L-gulonate 3-dehydrogenase (cryl1), Danio rerio [Q0V973]

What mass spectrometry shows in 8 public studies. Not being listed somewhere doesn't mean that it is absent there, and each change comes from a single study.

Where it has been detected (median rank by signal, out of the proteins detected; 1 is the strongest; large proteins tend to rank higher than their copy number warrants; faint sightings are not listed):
gut; rank 240 of 480 (1 study)
liver; rank 870 of 5200 (1 study)
ventricle; rank 900 of 5000 (1 study)
atrium; rank 1000 of 5300 (1 study)
larva; rank 1500 of 6000 (1 study)
sperm; rank 1500 of 4700 (1 study)
PAC2 cells; rank 2400 of 6400 (1 study)
eye; rank 1700 of 2700 (1 study)
larval trunk; rank 3400 of 5700 (1 study)